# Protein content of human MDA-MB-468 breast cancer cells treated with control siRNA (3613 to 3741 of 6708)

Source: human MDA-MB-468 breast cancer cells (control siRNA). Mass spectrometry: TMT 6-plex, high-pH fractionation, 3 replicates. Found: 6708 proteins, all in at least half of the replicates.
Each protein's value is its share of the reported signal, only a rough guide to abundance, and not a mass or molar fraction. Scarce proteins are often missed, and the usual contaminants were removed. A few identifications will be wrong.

{"Rank": 3613, "Symbol": "UAP1", "Protein id": "Q16222", "Name": "UDP-N-acetylhexosamine pyrophosphorylase", "Share (ppm)": 40}
{"Rank": 3614, "Symbol": "KLHDC4", "Protein id": "Q8TBB5", "Name": "Kelch domain-containing protein 4", "Share (ppm)": 40}
{"Rank": 3615, "Symbol": "PPP6R2", "Protein id": "O75170", "Name": "Serine/threonine-protein phosphatase 6 regulatory subunit 2", "Share (ppm)": 40}
{"Rank": 3616, "Symbol": "LSM8", "Protein id": "O95777", "Name": "U6 snRNA-associated Sm-like protein LSm8", "Share (ppm)": 40}
{"Rank": 3617, "Symbol": "CWC22", "Protein id": "Q9HCG8", "Name": "Pre-mRNA-splicing factor CWC22 homolog", "Share (ppm)": 40}
{"Rank": 3618, "Symbol": "SASH1", "Protein id": "O94885", "Name": "SAM and SH3 domain-containing protein 1", "Share (ppm)": 40}
{"Rank": 3619, "Symbol": "MTFP1", "Protein id": "Q9UDX5", "Name": "Mitochondrial fission process protein 1", "Share (ppm)": 40}
{"Rank": 3620, "Symbol": "TOMM5", "Protein id": "Q8N4H5", "Name": "Mitochondrial import receptor subunit TOM5 homolog", "Share (ppm)": 40}
{"Rank": 3621, "Symbol": "SLC30A1", "Protein id": "Q9Y6M5", "Name": "Proton-coupled zinc antiporter SLC30A1", "Share (ppm)": 40}
{"Rank": 3622, "Symbol": "FBP1", "Protein id": "P09467", "Name": "Fructose-1,6-bisphosphatase 1", "Share (ppm)": 40}
{"Rank": 3623, "Symbol": "PDXP", "Protein id": "Q96GD0", "Name": "Chronophin", "Share (ppm)": 40}
{"Rank": 3624, "Symbol": "RPE", "Protein id": "Q96AT9", "Name": "Ribulose-phosphate 3-epimerase", "Share (ppm)": 40}
{"Rank": 3625, "Symbol": "CCDC137", "Protein id": "I3L0U5", "Name": "Coiled-coil domain-containing protein 137", "Share (ppm)": 40}
{"Rank": 3626, "Symbol": "CHM", "Protein id": "P24386", "Name": "Rab proteins geranylgeranyltransferase component A 1", "Share (ppm)": 40}
{"Rank": 3627, "Symbol": "ASAP2", "Protein id": "O43150", "Name": "Arf-GAP with SH3 domain, ANK repeat and PH domain-containing protein 2", "Share (ppm)": 40}
{"Rank": 3628, "Symbol": "ABLIM1", "Protein id": "Q5T6N4", "Name": "Actin-binding LIM protein 1", "Share (ppm)": 40}
{"Rank": 3629, "Symbol": "STX18", "Protein id": "Q9P2W9", "Name": "Syntaxin-18", "Share (ppm)": 40}
{"Rank": 3630, "Symbol": "VMA21", "Protein id": "Q3ZAQ7", "Name": "Vacuolar ATPase assembly integral membrane protein VMA21", "Share (ppm)": 40}
{"Rank": 3631, "Symbol": "MICU2", "Protein id": "Q8IYU8", "Name": "Calcium uptake protein 2, mitochondrial", "Share (ppm)": 40}
{"Rank": 3632, "Symbol": "ARL8B", "Protein id": "Q9NVJ2", "Name": "ADP-ribosylation factor-like protein 8B", "Share (ppm)": 39}
{"Rank": 3633, "Symbol": "PMM2", "Protein id": "O15305", "Name": "Phosphomannomutase 2", "Share (ppm)": 39}
{"Rank": 3634, "Symbol": "ACTBL2", "Protein id": "Q562R1", "Name": "Beta-actin-like protein 2", "Share (ppm)": 39}
{"Rank": 3635, "Symbol": "NDUFA6", "Protein id": "P56556", "Name": "NADH dehydrogenase [ubiquinone] 1 alpha subcomplex subunit 6", "Share (ppm)": 39}
{"Rank": 3636, "Symbol": "TIMM29", "Protein id": "Q9BSF4", "Name": "Mitochondrial import inner membrane translocase subunit Tim29", "Share (ppm)": 39}
{"Rank": 3637, "Symbol": "HDAC4", "Protein id": "P56524", "Name": "Histone deacetylase 4", "Share (ppm)": 39}
{"Rank": 3638, "Symbol": "UBE2J1", "Protein id": "Q9Y385", "Name": "Ubiquitin-conjugating enzyme E2 J1", "Share (ppm)": 39}
{"Rank": 3639, "Symbol": "CWC27", "Protein id": "Q6UX04", "Name": "Spliceosome-associated protein CWC27 homolog", "Share (ppm)": 39}
{"Rank": 3640, "Symbol": "MRPS10", "Protein id": "P82664", "Name": "Small ribosomal subunit protein uS10m", "Share (ppm)": 39}
{"Rank": 3641, "Symbol": "VRK2", "Protein id": "Q86Y07", "Name": "Serine/threonine-protein kinase VRK2", "Share (ppm)": 39}
{"Rank": 3642, "Symbol": "DHX38", "Protein id": "Q92620", "Name": "Pre-mRNA-splicing factor ATP-dependent RNA helicase PRP16", "Share (ppm)": 39}
{"Rank": 3643, "Symbol": "PSMB10", "Protein id": "P40306", "Name": "Proteasome subunit beta type-10", "Share (ppm)": 39}
{"Rank": 3644, "Symbol": "KCNN4", "Protein id": "O15554", "Name": "Intermediate conductance calcium-activated potassium channel protein 4", "Share (ppm)": 39}
{"Rank": 3645, "Symbol": "LAMB1", "Protein id": "G3XAI2", "Name": "Laminin subunit beta-1", "Share (ppm)": 39}
{"Rank": 3646, "Symbol": "PIEZO1", "Protein id": "Q92508", "Name": "Piezo-type mechanosensitive ion channel component 1", "Share (ppm)": 39}
{"Rank": 3647, "Symbol": "ODR4", "Protein id": "Q5SWX8", "Name": "Protein odr-4 homolog", "Share (ppm)": 39}
{"Rank": 3648, "Symbol": "SPAG5", "Protein id": "Q96R06", "Name": "Sperm-associated antigen 5", "Share (ppm)": 39}
{"Rank": 3649, "Symbol": "TUT7", "Protein id": "Q5VYS8", "Name": "Terminal uridylyltransferase 7", "Share (ppm)": 39}
{"Rank": 3650, "Symbol": "EIF4ENIF1", "Protein id": "Q9NRA8", "Name": "Eukaryotic translation initiation factor 4E transporter", "Share (ppm)": 39}
{"Rank": 3651, "Symbol": "GPR89B", "Protein id": "P0CG08", "Name": "Golgi pH regulator B", "Share (ppm)": 39}
{"Rank": 3652, "Symbol": "RCOR3", "Protein id": "Q9P2K3", "Name": "REST corepressor 3", "Share (ppm)": 39}
{"Rank": 3653, "Symbol": "SPC25", "Protein id": "Q9HBM1", "Name": "Kinetochore protein Spc25", "Share (ppm)": 39}
{"Rank": 3654, "Symbol": "HSBP1", "Protein id": "O75506", "Name": "Heat shock factor-binding protein 1", "Share (ppm)": 39}
{"Rank": 3655, "Symbol": "NTMT1", "Protein id": "Q9BV86", "Name": "N-terminal Xaa-Pro-Lys N-methyltransferase 1", "Share (ppm)": 39}
{"Rank": 3656, "Symbol": "ZNF93", "Protein id": "P35789", "Name": "Zinc finger protein 93", "Share (ppm)": 39}
{"Rank": 3657, "Symbol": "DCP1A", "Protein id": "Q9NPI6", "Name": "mRNA-decapping enzyme 1A", "Share (ppm)": 39}
{"Rank": 3658, "Symbol": "VPS36", "Protein id": "Q86VN1", "Name": "Vacuolar protein-sorting-associated protein 36", "Share (ppm)": 39}
{"Rank": 3659, "Symbol": "DDX59", "Protein id": "Q5T1V6", "Name": "Probable ATP-dependent RNA helicase DDX59", "Share (ppm)": 39}
{"Rank": 3660, "Symbol": "APOOL", "Protein id": "A0A087WYF7", "Name": "MICOS complex subunit MIC27", "Share (ppm)": 39}
{"Rank": 3661, "Symbol": "PHLDA2", "Protein id": "Q53GA4", "Name": "Pleckstrin homology-like domain family A member 2", "Share (ppm)": 39}
{"Rank": 3662, "Symbol": "TTF2", "Protein id": "Q9UNY4", "Name": "Transcription termination factor 2", "Share (ppm)": 39}
{"Rank": 3663, "Symbol": "RECQL5", "Protein id": "O94762", "Name": "ATP-dependent DNA helicase Q5", "Share (ppm)": 39}
{"Rank": 3664, "Symbol": "CCS", "Protein id": "O14618", "Name": "Copper chaperone for superoxide dismutase", "Share (ppm)": 39}
{"Rank": 3665, "Symbol": "CERT1", "Protein id": "Q9Y5P4", "Name": "Ceramide transfer protein", "Share (ppm)": 39}
{"Rank": 3666, "Symbol": "MICU1", "Protein id": "F6XEV2", "Name": "Calcium uptake protein 1, mitochondrial", "Share (ppm)": 39}
{"Rank": 3667, "Symbol": "STARD10", "Protein id": "A0A087WXR2", "Name": "PCTP-like protein", "Share (ppm)": 39}
{"Rank": 3668, "Symbol": "CDKN2A", "Protein id": "P42771", "Name": "Cyclin-dependent kinase inhibitor 2A", "Share (ppm)": 39}
{"Rank": 3669, "Symbol": "ABCC3", "Protein id": "O15438", "Name": "ATP-binding cassette sub-family C member 3", "Share (ppm)": 39}
{"Rank": 3670, "Symbol": "NUP35", "Protein id": "Q8NFH5", "Name": "Nucleoporin NUP35", "Share (ppm)": 39}
{"Rank": 3671, "Symbol": "SMARCAL1", "Protein id": "Q9NZC9", "Name": "SWI/SNF-related matrix-associated actin-dependent regulator of chromatin subfamily A-like protein 1", "Share (ppm)": 39}
{"Rank": 3672, "Symbol": "MLKL", "Protein id": "Q8NB16", "Name": "Mixed lineage kinase domain-like protein", "Share (ppm)": 38}
{"Rank": 3673, "Symbol": "ASCC2", "Protein id": "Q9H1I8", "Name": "Activating signal cointegrator 1 complex subunit 2", "Share (ppm)": 38}
{"Rank": 3674, "Symbol": "ADISSP", "Protein id": "Q9GZN8", "Name": "Adipose-secreted signaling protein", "Share (ppm)": 38}
{"Rank": 3675, "Symbol": "ECSIT", "Protein id": "Q9BQ95", "Name": "Evolutionarily conserved signaling intermediate in Toll pathway, mitochondrial", "Share (ppm)": 38}
{"Rank": 3676, "Symbol": "RPUSD2", "Protein id": "Q8IZ73", "Name": "Pseudouridylate synthase RPUSD2", "Share (ppm)": 38}
{"Rank": 3677, "Symbol": "FUCA2", "Protein id": "Q9BTY2", "Name": "Plasma alpha-L-fucosidase", "Share (ppm)": 38}
{"Rank": 3678, "Symbol": "KATNA1", "Protein id": "O75449", "Name": "Katanin p60 ATPase-containing subunit A1", "Share (ppm)": 38}
{"Rank": 3679, "Symbol": "ARHGAP5", "Protein id": "Q13017", "Name": "Rho GTPase-activating protein 5", "Share (ppm)": 38}
{"Rank": 3680, "Symbol": "OPHN1", "Protein id": "O60890", "Name": "Oligophrenin-1", "Share (ppm)": 38}
{"Rank": 3681, "Symbol": "NEDD4L", "Protein id": "Q96PU5", "Name": "E3 ubiquitin-protein ligase NEDD4-like", "Share (ppm)": 38}
{"Rank": 3682, "Symbol": "TUBB3", "Protein id": "Q13509", "Name": "Tubulin beta-3 chain", "Share (ppm)": 38}
{"Rank": 3683, "Symbol": "BAZ2A", "Protein id": "Q9UIF9", "Name": "Bromodomain adjacent to zinc finger domain protein 2A", "Share (ppm)": 38}
{"Rank": 3684, "Symbol": "USP34", "Protein id": "Q70CQ2", "Name": "Ubiquitin carboxyl-terminal hydrolase 34", "Share (ppm)": 38}
{"Rank": 3685, "Symbol": "PSMG4", "Protein id": "Q5JS54", "Name": "Proteasome assembly chaperone 4", "Share (ppm)": 38}
{"Rank": 3686, "Symbol": "GNA13", "Protein id": "Q14344", "Name": "Guanine nucleotide-binding protein subunit alpha-13", "Share (ppm)": 38}
{"Rank": 3687, "Symbol": "PVR", "Protein id": "P15151", "Name": "Poliovirus receptor", "Share (ppm)": 38}
{"Rank": 3688, "Symbol": "ARID4B", "Protein id": "Q4LE39", "Name": "AT-rich interactive domain-containing protein 4B", "Share (ppm)": 38}
{"Rank": 3689, "Symbol": "CHID1", "Protein id": "Q9BWS9", "Name": "Chitinase domain-containing protein 1", "Share (ppm)": 38}
{"Rank": 3690, "Symbol": "SIGMAR1", "Protein id": "Q99720", "Name": "Sigma non-opioid intracellular receptor 1", "Share (ppm)": 38}
{"Rank": 3691, "Symbol": "MAP3K20", "Protein id": "Q9NYL2", "Name": "Mitogen-activated protein kinase kinase kinase 20", "Share (ppm)": 38}
{"Rank": 3692, "Symbol": "MRPL17", "Protein id": "Q9NRX2", "Name": "Large ribosomal subunit protein bL17m", "Share (ppm)": 38}
{"Rank": 3693, "Symbol": "NDUFAF1", "Protein id": "Q9Y375", "Name": "Complex I intermediate-associated protein 30, mitochondrial", "Share (ppm)": 38}
{"Rank": 3694, "Symbol": "XPNPEP3", "Protein id": "Q9NQH7", "Name": "Xaa-Pro aminopeptidase 3", "Share (ppm)": 38}
{"Rank": 3695, "Symbol": "CEP43", "Protein id": "O95684", "Name": "Centrosomal protein 43", "Share (ppm)": 38}
{"Rank": 3696, "Symbol": "JUNB", "Protein id": "P17275", "Name": "Transcription factor JunB", "Share (ppm)": 38}
{"Rank": 3697, "Symbol": "ARHGEF11", "Protein id": "O15085", "Name": "Rho guanine nucleotide exchange factor 11", "Share (ppm)": 38}
{"Rank": 3698, "Symbol": "CHRAC1", "Protein id": "Q9NRG0", "Name": "Chromatin accessibility complex protein 1", "Share (ppm)": 38}
{"Rank": 3699, "Symbol": "TEX2", "Protein id": "Q8IWB9", "Name": "Testis-expressed protein 2", "Share (ppm)": 38}
{"Rank": 3700, "Symbol": "HMG20A", "Protein id": "Q9NP66", "Name": "High mobility group protein 20A", "Share (ppm)": 38}
{"Rank": 3701, "Symbol": "EPB41L5", "Protein id": "Q9HCM4", "Name": "Band 4.1-like protein 5", "Share (ppm)": 38}
{"Rank": 3702, "Symbol": "NOM1", "Protein id": "Q5C9Z4", "Name": "Nucleolar MIF4G domain-containing protein 1", "Share (ppm)": 38}
{"Rank": 3703, "Symbol": "STRN3", "Protein id": "Q13033", "Name": "Striatin-3", "Share (ppm)": 38}
{"Rank": 3704, "Symbol": "ABI2", "Protein id": "F8WAL6", "Name": "Abl interactor 2", "Share (ppm)": 38}
{"Rank": 3705, "Symbol": "OCLN", "Protein id": "Q16625", "Name": "Occludin", "Share (ppm)": 38}
{"Rank": 3706, "Symbol": "DHRS11", "Protein id": "Q6UWP2", "Name": "Dehydrogenase/reductase SDR family member 11", "Share (ppm)": 38}
{"Rank": 3707, "Symbol": "RNASEH2A", "Protein id": "O75792", "Name": "Ribonuclease H2 subunit A", "Share (ppm)": 38}
{"Rank": 3708, "Symbol": "COG8", "Protein id": "Q96MW5", "Name": "Conserved oligomeric Golgi complex subunit 8", "Share (ppm)": 38}
{"Rank": 3709, "Symbol": "ZNF687", "Protein id": "Q8N1G0", "Name": "Zinc finger protein 687", "Share (ppm)": 38}
{"Rank": 3710, "Symbol": "LPP", "Protein id": "Q93052", "Name": "Lipoma-preferred partner", "Share (ppm)": 38}
{"Rank": 3711, "Symbol": "HECTD1", "Protein id": "A0A087X2H1", "Name": "E3 ubiquitin-protein ligase HECTD1", "Share (ppm)": 38}
{"Rank": 3712, "Symbol": "DDX55", "Protein id": "Q8NHQ9", "Name": "ATP-dependent RNA helicase DDX55", "Share (ppm)": 37}
{"Rank": 3713, "Symbol": "AVL9", "Protein id": "Q8NBF6", "Name": "Late secretory pathway protein AVL9 homolog", "Share (ppm)": 37}
{"Rank": 3714, "Symbol": "CPNE2", "Protein id": "Q96FN4", "Name": "Copine-2", "Share (ppm)": 37}
{"Rank": 3715, "Symbol": "TOR1A", "Protein id": "O14656", "Name": "Torsin-1A", "Share (ppm)": 37}
{"Rank": 3716, "Symbol": "CIC", "Protein id": "I3L2J0", "Name": "Protein capicua homolog", "Share (ppm)": 37}
{"Rank": 3717, "Symbol": "TMED1", "Protein id": "Q13445", "Name": "Transmembrane emp24 domain-containing protein 1", "Share (ppm)": 37}
{"Rank": 3718, "Symbol": "NUBP2", "Protein id": "Q9Y5Y2", "Name": "Cytosolic Fe-S cluster assembly factor NUBP2", "Share (ppm)": 37}
{"Rank": 3719, "Symbol": "CCNA2", "Protein id": "P20248", "Name": "Cyclin-A2", "Share (ppm)": 37}
{"Rank": 3720, "Symbol": "KIF3B", "Protein id": "O15066", "Name": "Kinesin-like protein KIF3B", "Share (ppm)": 37}
{"Rank": 3721, "Symbol": "DHX33", "Protein id": "Q9H6R0", "Name": "ATP-dependent RNA helicase DHX33", "Share (ppm)": 37}
{"Rank": 3722, "Symbol": "TAF6", "Protein id": "J3KR72", "Name": "Transcription initiation factor TFIID subunit 6", "Share (ppm)": 37}
{"Rank": 3723, "Symbol": "SUMO4", "Protein id": "Q6EEV6", "Name": "Small ubiquitin-related modifier 4", "Share (ppm)": 37}
{"Rank": 3724, "Symbol": "EHMT1", "Protein id": "Q9H9B1", "Name": "Histone-lysine N-methyltransferase EHMT1", "Share (ppm)": 37}
{"Rank": 3725, "Symbol": "NFIB", "Protein id": "Q5VW26", "Name": "Nuclear factor 1", "Share (ppm)": 37}
{"Rank": 3726, "Symbol": "BSPRY", "Protein id": "Q5W0U4", "Name": "B box and SPRY domain-containing protein", "Share (ppm)": 37}
{"Rank": 3727, "Symbol": "GALT", "Protein id": "P07902", "Name": "Galactose-1-phosphate uridylyltransferase", "Share (ppm)": 37}
{"Rank": 3728, "Symbol": "GCA", "Protein id": "P28676", "Name": "Grancalcin", "Share (ppm)": 37}
{"Rank": 3729, "Symbol": "RNASEL", "Protein id": "Q05823", "Name": "2-5A-dependent ribonuclease", "Share (ppm)": 37}
{"Rank": 3730, "Symbol": "ISCU", "Protein id": "Q9H1K1", "Name": "Iron-sulfur cluster assembly enzyme ISCU", "Share (ppm)": 37}
{"Rank": 3731, "Symbol": "SH3BP4", "Protein id": "Q9P0V3", "Name": "SH3 domain-binding protein 4", "Share (ppm)": 37}
{"Rank": 3732, "Symbol": "LAMTOR3", "Protein id": "Q9UHA4", "Name": "Ragulator complex protein LAMTOR3", "Share (ppm)": 37}
{"Rank": 3733, "Symbol": "TRMT11", "Protein id": "Q7Z4G4", "Name": "tRNA (guanine(10)-N(2))-methyltransferase TRMT11", "Share (ppm)": 37}
{"Rank": 3734, "Symbol": "MRPL46", "Protein id": "Q9H2W6", "Name": "Large ribosomal subunit protein mL46", "Share (ppm)": 37}
{"Rank": 3735, "Symbol": "NDUFB4", "Protein id": "O95168", "Name": "NADH dehydrogenase [ubiquinone] 1 beta subcomplex subunit 4", "Share (ppm)": 37}
{"Rank": 3736, "Symbol": "REL", "Protein id": "Q04864", "Name": "Proto-oncogene c-Rel", "Share (ppm)": 37}
{"Rank": 3737, "Symbol": "GOSR1", "Protein id": "G5E9T8", "Name": "Golgi SNAP receptor complex member 1", "Share (ppm)": 37}
{"Rank": 3738, "Symbol": "LAGE3", "Protein id": "Q14657", "Name": "EKC/KEOPS complex subunit LAGE3", "Share (ppm)": 37}
{"Rank": 3739, "Symbol": "HSD17B2", "Protein id": "P37059", "Name": "17-beta-hydroxysteroid dehydrogenase type 2", "Share (ppm)": 37}
{"Rank": 3740, "Symbol": "RAB31", "Protein id": "Q13636", "Name": "Ras-related protein Rab-31", "Share (ppm)": 37}
{"Rank": 3741, "Symbol": "PCF11", "Protein id": "O94913", "Name": "Pre-mRNA cleavage complex 2 protein Pcf11", "Share (ppm)": 37}